# Macaca fascicularis NDUFB9 (NADH dehydrogenase [ubiquinone] 1 beta subcomplex subunit 9)

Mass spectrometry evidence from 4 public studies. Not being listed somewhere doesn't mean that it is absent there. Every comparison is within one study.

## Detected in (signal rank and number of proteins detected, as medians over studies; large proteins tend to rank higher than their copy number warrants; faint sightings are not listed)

- sperm [rank 270 of 1500 (1 study)]
- cerebral cortex [rank 680 of 5300 (1 study)]
- liver [rank 880 of 4300 (1 study)]
- spinal cord [rank 970 of 5200 (1 study)]

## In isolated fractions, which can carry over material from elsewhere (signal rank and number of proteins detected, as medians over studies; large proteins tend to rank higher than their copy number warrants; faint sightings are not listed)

- cerebral cortex, synaptosomes [rank 560 of 7900 (1 study)]